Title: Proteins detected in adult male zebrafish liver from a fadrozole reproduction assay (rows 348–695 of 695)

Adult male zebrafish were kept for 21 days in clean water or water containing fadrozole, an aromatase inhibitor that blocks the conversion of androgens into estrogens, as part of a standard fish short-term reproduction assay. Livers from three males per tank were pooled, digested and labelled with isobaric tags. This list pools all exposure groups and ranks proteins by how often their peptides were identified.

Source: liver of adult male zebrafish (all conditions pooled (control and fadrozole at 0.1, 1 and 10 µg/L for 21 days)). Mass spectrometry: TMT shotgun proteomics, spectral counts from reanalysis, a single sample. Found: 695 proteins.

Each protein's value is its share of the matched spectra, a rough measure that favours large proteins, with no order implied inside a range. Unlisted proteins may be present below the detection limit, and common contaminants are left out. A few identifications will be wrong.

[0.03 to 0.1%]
a1cf (APOBEC1 complementation factor); aars1 (Alanine--tRNA ligase); abcb11b (Bile salt export pump); acad9 (Complex I assembly factor ACAD9, mitochondrial); acadl (Long-chain specific acyl-CoA dehydrogenase, mitochondrial); acads (Short-chain specific acyl-CoA dehydrogenase, mitochondrial); acat2 (Acat2 protein); acmsd (2-amino-3-carboxymuconate-6-semialdehyde decarboxylase); acox3 (Acyl-coenzyme A oxidase); acsl5 (Long-chain-fatty-acid--CoA ligase 5 isoform X1); actn2b (Alpha-actinin-2b); ak1 (Adenylate kinase isoenzyme 1 isoform X1); ak2 (Adenylate kinase 2, mitochondrial); akr1b1.1 (aldose reductase); akr7a3 (Aflatoxin B1 aldehyde reductase member 3); aldh16a1 (Aldehyde dehydrogenase 16 family, member A1); aldh2.1 (aldehyde dehydrogenase (NAD(+))); aldh8a1 (2-aminomuconic semialdehyde dehydrogenase); allc (Allantoicase); alpi.2 (Intestinal-type alkaline phosphatase isoform X1); anxa11b (Annexin); arf2b (ADP-ribosylation factor); atp2a2b (Calcium-transporting ATPase); bcap31 (Endoplasmic reticulum transmembrane protein); c1qbp (Complement component 1 Q subcomponent-binding protein, mitochondrial); c9 (Complement component C9); calm1a (Calmodulin); calr (Calreticulin).
calua (Calumenin-A); canx (Calnexin); capza1b (F-actin-capping protein subunit alpha); cbr1l (carbonyl reductase (NADPH)); cel.1 (Carboxylic ester hydrolase); ces2a (Carboxylic ester hydrolase); chdh (Choline dehydrogenase); chia.1 (chitinase); chia.3 (chitinase); ckmt2a (Creatine kinase S-type, mitochondrial); cldn15la (Claudin); cmpk (UMP-CMP kinase); cndp2 (Cytosolic non-specific dipeptidase isoform X1); cnn1b (Calponin); col1a1b (Collagen, type I, alpha 1b precursor); comta (Catechol O-methyltransferase A); cox4i1l (Cytochrome c oxidase subunit 4); cox5ab (Cytochrome c oxidase subunit 5A, mitochondrial); cox5b2 (Cytochrome c oxidase subunit 5B, mitochondrial); cox6c (Cytochrome c oxidase subunit 6C); cox7a2a (Cytochrome c oxidase subunit 7A2, mitochondrial); cpne1 (Copine-3); crata (Carnitine O-acetyltransferase); crp3 (C-reactive protein 3 isoform X1); ctsba (Cathepsin B); ctsd (Cathepsin D); ctsla (Cathepsin La isoform X1); cyb5a (Cytochrome b5).
cyc1 (Cytochrome c1, heme protein, mitochondrial); ddah1 (N(G),N(G)-dimethylarginine dimethylaminohydrolase 1); ddt (D-dopachrome decarboxylase); dhtkd1 (2-oxoadipate dehydrogenase complex component E1); dlst (Dihydrolipoyllysine-residue succinyltransferase component of 2-oxoglutarate dehydrogenase complex, mitochondrial); dynll1 (Dynein light chain); ech1 (Delta(3,5)-Delta(2,4)-dienoyl-CoA isomerase, mitochondrial); eci2 (Enoyl-CoA delta isomerase 2); eef1b2 (Elongation factor 1-beta); eif5a (Eukaryotic translation initiation factor 5A-1); ela2 (pancreatic elastase II); epdl1 (Ependymin-like 1); ephx1 (Epoxide hydrolase); ephx2 (Bifunctional epoxide hydrolase 2); eslec (Ladderlectin); fabp7a (Brain-type fatty acid-binding protein); fahd2a (Fumarylacetoacetate hydrolase domain-containing protein 2A isoform X1); fdxr (NADPH:adrenodoxin oxidoreductase, mitochondrial); fkbp11 (peptidylprolyl isomerase); gaa2 (Lysosomal alpha-glucosidase isoform X2); gcdhb (Glutaryl-CoA dehydrogenase b isoform X1); gcshb (Glycine cleavage system H protein); got2b (Aspartate aminotransferase); gpia (Glucose-6-phosphate isomerase); gsna (Gelsolin); gstk1 (Glutathione S-transferase kappa 1); gstt2 (glutathione transferase); gys2 (Glycogen [starch] synthase, liver isoform X1).
h6pd (GDH/6PGL endoplasmic bifunctional protein); haao (3-hydroxyanthranilate 3,4-dioxygenase); hao1 ((S)-2-hydroxy-acid oxidase); hnrnpa0b (Heterogeneous nuclear ribonucleoprotein A0); hnrnpabb (Heterogeneous nuclear ribonucleoprotein A/B); hnrnpdl (Heterogeneous nuclear ribonucleoprotein D-like isoform X1); hyou1 (Hypoxia up-regulated protein 1); icn2 (Protein S100); ivd (Isovaleryl-CoA dehydrogenase, mitochondrial); kmo (Kynurenine 3-monooxygenase); leg1b (Protein leg1b); LOC108181090 (Myosin heavy chain, fast skeletal muscle-like); LOC569982 (Histone H1); lum (Lumican); manf (Mesencephalic astrocyte-derived neurotrophic factor precursor); mgst1.2 (Microsomal glutathione S-transferase 1); mgst3a (Glutathione S-transferase 3, mitochondrial); mpc2b (Mitochondrial pyruvate carrier); mpst (Sulfurtransferase); msmbl (Prostate-associated microseminoprotein); mt-co2 (Cytochrome c oxidase subunit 2); mtch2 (Mitochondrial carrier homolog 2); myh6 (Atrial myosin heavy chain); myl9a (Uncharacterized protein isoform X1); nars1 (Asparagine--tRNA ligase, cytoplasmic); ndrg1a (Protein NDRG1a isoform X1); ndrg2 (Protein NDRG2); ndufa10 (NADH dehydrogenase [ubiquinone] 1 alpha subcomplex subunit 10, mitochondrial).
ndufa4a (Cytochrome c oxidase subunit NDUFA4); ndufs2 (NADH dehydrogenase [ubiquinone] iron-sulfur protein 2, mitochondrial); nnt (NAD(P) transhydrogenase, mitochondrial isoform X1); pdha1a (Pyruvate dehydrogenase E1 subunit alpha 1a isoform X1); pdia6 (Protein disulfide-isomerase A6); pepd (Xaa-Pro dipeptidase); pfn2a (Profilin); pfn2b (Profilin); pgrmc1 (Membrane-associated progesterone receptor component 1); phb (Prohibitin 1 isoform X1); pls1 (Plastin-1 isoform X1); ppifb (Peptidyl-prolyl cis-trans isomerase); prdx5 (Peroxiredoxin-5); psma1 (Proteasome subunit alpha type); psmb2 (Proteasome subunit beta); psme1 (Proteasome activator complex subunit 1); psme2 (Proteasome activator complex subunit 2); pter (N-acetyltaurine hydrolase); pvalb3 (Parvalbumin); pvalb7 (Parvalbumin-7); pygb (Alpha-1,4 glucan phosphorylase); qdpra (Dihydropteridine reductase); retsat.1 (All-trans-retinol 13,14-reductase); rhoad (Rho-related GTP-binding protein RhoA-D); rpl10 (Large ribosomal subunit protein uL16); rpl15 (Ribosomal protein L15); rpl18 (Ribosomal protein L18); rpl22 (Large ribosomal subunit protein eL22).
rpl24 (Large ribosomal subunit protein eL24); rpl27 (Large ribosomal subunit protein eL27); rpl27a (Large ribosomal subunit protein uL15); rpl28 (Large ribosomal subunit protein eL28); rpl3 (Large ribosomal subunit protein uL3); rpl31 (Large ribosomal subunit protein eL31); rpl32 (60S ribosomal protein L32); rpl8 (Large ribosomal subunit protein uL2); rps10 (Ribosomal protein S10); rps15 (40S ribosomal protein S15); rps15a (Small ribosomal subunit protein uS8); rps16 (Small ribosomal subunit protein uS9); rps27l (40S ribosomal protein S27); rps5 (Small ribosomal subunit protein uS7); s100a10b (Protein S100); sar1b (small monomeric GTPase); sb:cb283 (Uncharacterized protein LOC767682); scinlb (Macrophage-capping protein); sec61al2 (Protein transport protein Sec61 subunit alpha-like 2); serbp1a (SERPINE1 mRNA-binding protein 1 isoform X1); serpina7 (Thyroxine-binding globulin); setb (Myeloid leukemia-associated SET translocation protein); si:ch211-240l19.6 (Novel protein); si:ch211-288g17.4 (Si:ch211-288g17.4); si:ch73-55i23.1 (Si:ch73-55i23.1); slc25a1b (Tricarboxylate transport protein B, mitochondrial); slc25a20 (Mitochondrial carnitine/acylcarnitine carrier protein); slc27a6 (long-chain-fatty-acid--CoA ligase).
slc5a1 (Sodium/glucose cotransporter 1); slco1d1 (Solute carrier organic anion transporter family member); sod2 (Superoxide dismutase); sri (Sorcin); ssr1 (Translocon-associated protein subunit alpha isoform X1); sult2st2 (Sulfotransferase); timm13 (Mitochondrial import inner membrane translocase subunit Tim13); tmed2 (Transmembrane emp24 domain-containing protein 2 isoform X1); tnni2b.2 (Troponin I type 2B (skeletal, fast), Tandem duplicate 2); tuba8l5 (Tubulin alpha chain); tufm (Elongation factor Tu); ugl (malate synthase); ugt2a1 (glucuronosyltransferase); uqcr10 (Complex III subunit 9); uqcrb (Cytochrome b-c1 complex subunit 7); uqcrfs1 (Cytochrome b-c1 complex subunit Rieske, mitochondrial); uroc1 (Urocanate hydratase); vdac3 (Non-selective voltage-gated ion channel VDAC3); wu:fb63a08 (MAM and LDL-receptor class A domain-containing protein 1 isoform X1); ywhae1 (14-3-3 protein epsilon); zgc:101744 (Receptor expression-enhancing protein); zgc:103559 (allantoinase); zgc:110843 (Uncharacterized protein LOC541492); zgc:171534 (Uncharacterized protein LOC100141330); zgc:64106 (Uncharacterized protein LOC393348); zgc:77077 (15-hydroxyprostaglandin dehydrogenase).

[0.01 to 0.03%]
abcd3a (ATP-binding cassette sub-family D member 3); acbd7 (Acbd7 protein); acsbg1 (Long-chain-fatty-acid--CoA ligase ACSBG1); acsl1b (Long-chain-fatty-acid--CoA ligase); acss1 (Acetyl-coenzyme A synthetase); actr2a (Actin-related protein 2-A); adssl (Adenylosuccinate synthetase); ahsg1 (Fetuin-A); aldh1l2 (10-formyltetrahydrofolate dehydrogenase); aldh5a1 (Succinate-semialdehyde dehydrogenase); amdhd1 (Probable imidazolonepropionase); anp32b (Acidic leucine-rich nuclear phosphoprotein 32 family member); anp32e (Acidic leucine-rich nuclear phosphoprotein 32 family member E); anxa11a (Annexin); apmap (Adipocyte plasma membrane-associated protein); apoa4b.2 (Apolipoprotein A-IV b, tandem duplicate 2 isoform X1); apoc1 (Apolipoprotein C-I); apoda.2 (Apolipoprotein Da, duplicate 2 isoform X1); asgr1a (Asialoglycoprotein receptor 1); atox1 (Copper transport protein ATOX1); atp1a1a.4 (Sodium/potassium-transporting ATPase subunit alpha); atp5if1b (ATPase inhibitor B, mitochondrial); atp5mf (ATP synthase membrane subunit f); atp5pf (ATP synthase-coupling factor 6, mitochondrial); bdh2 (Dehydrogenase/reductase SDR family member 6).
bpnt1 (3'(2'),5'-bisphosphate nucleotidase 1); camk2b1 (calcium/calmodulin-dependent protein kinase); cant1b (Soluble calcium-activated nucleotidase 1); capzb (F-actin-capping protein subunit beta); cavin1b (Caveolae-associated protein 1b); cd81a (Tetraspanin); cel.2 (Carboxylic ester hydrolase); cirbpb (Cold inducible RNA binding protein b isoform X1); cisd1 (CDGSH iron sulfur domain 1); clic5b (Chloride intracellular channel protein); col5a2a (Collagen, type V, alpha 2a precursor); copb2 (Coatomer subunit beta'); copg2 (Coatomer subunit gamma-2); cyp27a2 (Sterol 26-hydroxylase, mitochondrial); cyp3a65 (unspecific monooxygenase); dcxr (L-xylulose reductase); ddost (Dolichyl-diphosphooligosaccharide--protein glycosyltransferase 48 kDa subunit); desmb (Desmin b); dhrs11b.1 (Dehydrogenase/reductase SDR family member 11); dhrs13a.1 (Uncharacterized protein LOC492491); dnase1l4.2 (Deoxyribonuclease); ehd1a (EH domain-containing protein 1); ehd2b (EH domain-containing protein 2b); erp27 (Endoplasmic reticulum resident protein 27 isoform X1); esd (S-formylglutathione hydrolase).
ethe1 (Persulfide dioxygenase ETHE1, mitochondrial); ezra (Ezrin a); f2 (Prothrombin); fdps (Farnesyl pyrophosphate synthase); fetub (Fetuin B); flnba (Filamin-B isoform X1); gatm (Glycine amidinotransferase, mitochondrial); glrx (Glrx protein); glyctk (Glycerate kinase); gsta.1 (Glutathione S-transferase, alpha tandem duplicate 1 isoform X1); gyg1a (glycogenin glucosyltransferase); hibadhb (3-hydroxyisobutyrate dehydrogenase); hkdc1 (Hexokinase-2); hnrnpaba (Heterogeneous nuclear ribonucleoprotein A/B); hnrnpd (Heterogeneous nuclear ribonucleoprotein D); hprt1 (Hypoxanthine phosphoribosyltransferase); idh3a (Isocitrate dehydrogenase); idh3b (Isocitrate dehydrogenase); immt (MICOS complex subunit MIC60); iqgap2 (IQ motif-containing GTPase-activating protein 2); itln1 (Intelectin-1 isoform X1); lcp1 (Plastin-2); lipf (Lipase); LOC100329748 (Myosin-7); LOC137491190 (NACHT, LRR and PYD domains-containing protein 3-like isoform X1).
lonp1 (Lon protease homolog, mitochondrial); mccc2 (Methylcrotonoyl-CoA carboxylase beta chain, mitochondrial); mhc1uba (Major histocompatibility complex class I UBA precursor); mmut (Methylmalonyl-CoA mutase, mitochondrial); msrb2 (Methionine-R-sulfoxide reductase B2, mitochondrial); mtarc1 (Mitochondrial amidoxime-reducing component 1); mvp (Major vault protein); mybpc2b (Myosin-binding protein C, fast-type); myh10 (Myosin-10 isoform X1); myha (Myosin heavy chain, fast skeletal muscle); naca (Nascent polypeptide-associated complex subunit alpha); nampt1 (Nicotinamide phosphoribosyltransferase); nansa (N-acetylneuraminate-9-phosphate synthase); ndufs1 (NADH-ubiquinone oxidoreductase 75 kDa subunit, mitochondrial); ndufv1 (NADH dehydrogenase [ubiquinone] flavoprotein 1, mitochondrial); nipsnap3a (Nipsnap homolog 3A (C. elegans)); npm1a (Nucleophosmin); oat (Ornithine aminotransferase, mitochondrial isoform X1); pcbd1 (Pterin-4-alpha-carbinolamine dehydratase); pccb (Propionyl-CoA carboxylase beta chain, mitochondrial); pfn1 (Profilin); pgm2 (Phosphoglucomutase-2); phb2a (Prohibitin-2a isoform X1); phyhd1 (Phytanoyl-CoA dioxygenase domain-containing protein 1); pin1 (Peptidyl-prolyl cis-trans isomerase).
plg (Plasminogen); prdx4 (thioredoxin-dependent peroxiredoxin); prps1a (Ribose-phosphate pyrophosphokinase 1); prss59.2 (Serine protease 59, tandem duplicate 2 isoform X1); psma6a (Proteasome subunit alpha type); psmc6 (26S proteasome regulatory subunit 10B); pvalb9 (Parvalbumin); pygma (Alpha-1,4 glucan phosphorylase); rab14l (Ras-related protein Rab-14); rmdn1 (Regulator of microtubule dynamics protein 1); rpl17 (Large ribosomal subunit protein uL22); rpl18a (Large ribosomal subunit protein eL20); rpl35 (Large ribosomal subunit protein uL29); rpl5b (Large ribosomal subunit protein uL18); rps14 (Small ribosomal subunit protein uS11); rrbp1a (Ribosome-binding protein 1a); scp2b (Sterol carrier protein 2b); selenoe (Selenoprotein e precursor); sept8a (Septin-8-A); serbp1b (SERPINE1 mRNA-binding protein 1 isoform X1); shank2b (SH3 and multiple ankyrin repeat domains protein 2 isoform X1); si:ch211-194m7.5 (Olfactomedin-4); slc25a10b (Mitochondrial dicarboxylate carrier); slc25a12 (Calcium-binding mitochondrial carrier protein Aralar1); slc51a (Organic solute transporter subunit alpha).
slc7a8a (Large neutral amino acids transporter small subunit 2); spink2.7 (Si:dkey-203a12.2); sptbn2 (Spectrin beta chain); ssr4 (Translocon-associated protein subunit delta); stt3a (Dolichyl-diphosphooligosaccharide--protein glycosyltransferase subunit STT3A); sucla2 (Succinate--CoA ligase); sult1st4 (Sulfotransferase); sult1st6 (Sulfotransferase); sult2st3 (Sulfotransferase); suox (Sulfite oxidase, mitochondrial isoform X1); surf4l (Surfeit locus protein 4); tmt1a.1 (Methyltransferase like 7A); tnnc2.2 (Troponin C, skeletal muscle); tnnt2a (Cardiac troponin T); tomm70a (Mitochondrial import receptor subunit TOM70); tpmt (Probable thiopurine S-methyltransferase); tuba5 (Tubulin alpha chain); tymp (Thymidine phosphorylase); ube2v2 (Ubiquitin-conjugating enzyme E2 variant 2); upb1 (Beta-ureidopropionase); uqcrc2a (Ubiquinol-cytochrome c reductase core protein 2a); wdr1 (WD repeat domain 1); wu:fb58f07 (Uncharacterized protein LOC100009654); xdh (Xanthine dehydrogenase/oxidase); ywhaqa (Tyrosine 3-monooxygenase/tryptophan 5-monooxygenase activation protein, theta polypeptide a).
ywhaqb (14-3-3 protein theta); zgc:103601 (arylamine N-acetyltransferase); zgc:162816 (D-serine dehydratase); zgc:85777 (Zgc:85777).